== RNA-binding protein Hfq (hfq) in Escherichia coli ==

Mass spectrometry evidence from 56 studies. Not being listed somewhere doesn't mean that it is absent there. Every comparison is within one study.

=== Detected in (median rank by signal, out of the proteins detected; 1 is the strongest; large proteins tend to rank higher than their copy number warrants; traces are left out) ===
• cultured cells (Escherichia coli with Escherichia virus T7) | no. 330 of 2700 (1 study)
• cultured cells (Escherichia coli with Escherichia phage hildybeyeler) | no. 310 of 2400 (1 study)
• biofilm | no. 380 of 2100 (2 studies, 230 to 530)
• cultured cells | no. 470 of 1900 (44 studies, middle half 300 to 840)
• adhered cells | no. 640 of 1000 (1 study)

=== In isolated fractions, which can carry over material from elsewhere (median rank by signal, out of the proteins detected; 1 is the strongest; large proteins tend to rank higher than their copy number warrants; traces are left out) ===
• cultured cells, OOPS interphase | no. 110 of 1100 (1 study)
• cultured cells, ribosomes | no. 61 of 260 (1 study)
• cultured cells, 50S ribosomal subunits | no. 100 of 560 (1 study)
• cultured cells, 40S particles | no. 140 of 1000 (1 study)
• cultured cells, 20S particles | no. 180 of 1100 (1 study)
• cultured cells, 30S ribosomal particles | no. 200 of 1000 (1 study)
• cultured cells, 50S ribosomal particles | no. 240 of 860 (1 study)

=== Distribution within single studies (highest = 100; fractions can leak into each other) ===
• fractions of cultured cells: membrane vesicles, gradient fraction 2 100, membrane vesicles 77, membrane vesicles, gradient fraction 10 71, membrane vesicles, gradient fraction 8 68, down to membrane vesicles, gradient fraction 4 22

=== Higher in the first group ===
• Escherichia coli K-12 cells adhered for 3 h to hyaluronic acid hydrogels | soft HA gel (44 Pa) vs stiffer HA gel (2 kPa) | 2× (n=3)
• Escherichia coli K-12 cells | editing-deficient IleRS vs wild-type IleRS, both with clpB deletion and valine added | 2.5× (n=4)
• Escherichia coli K-12 cells | editing-deficient IleRS vs wild-type IleRS, both with clpB deletion and norvaline added | 1.8× (n=4)
• Escherichia coli K-12 cells | valine added vs no addition, editing-deficient IleRS with clpB deletion | 1.9× (n=4)
• Escherichia coli K-12 cells | valine added vs no addition, editing-deficient IleRS | 1.7× (n=4)
• Escherichia coli W3110 Δrha cells carrying a rhamnose-inducible expression vector, grown in LB | periplasmic hGH production (DsbA signal peptide) vs empty vector | 2.6× (n=3)
• Escherichia coli clinical strain MS14387 cells | human serum vs RPMI medium, 2 h | 1.8× (n=6)
• OOPS interphase (protein-RNA adducts) from UV-cross-linked Escherichia coli K-12 DH5α cells grown in M9LB medium | early stationary phase vs exponential phase | 1.4× (n=3)
• Escherichia coli ATCC 25922 grown to early stationary phase in Mueller-Hinton broth | nitroxoline-resistant mutant M10 vs wild type | 2.2× (n=4)
• Escherichia coli ATCC 25922 cells grown in LB to early stationary phase | corramycin (0.125x MIC) vs DMSO | 1.6× (n=4)

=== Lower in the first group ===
• Escherichia coli K-12 cells growing in LB | 90 min outgrowth vs stationary phase (0 min) | 2.3× (n=2)
• extraintestinal pathogenic Escherichia coli strain UTI89 grown in LB to mid-log phase | miaA deletion vs wild type | 2.8× (n=3)
• OOPS interphase (protein-RNA adducts) from UV-cross-linked Escherichia coli cells | RNase digestion vs no RNase | 1.8× (n=4)
• Escherichia coli K-12 MG1655 cells grown in Gutnick minimal medium and nitrogen-starved for 24 h | hfq deletion vs wild type | 20× (n=3)

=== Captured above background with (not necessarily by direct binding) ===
• anti-FLAG pull-downs from formaldehyde-crosslinked Escherichia coli MG1655 cultures | RpoC-3xFLAG pull-down vs no-FLAG control pull-down | 2.2× (n=3)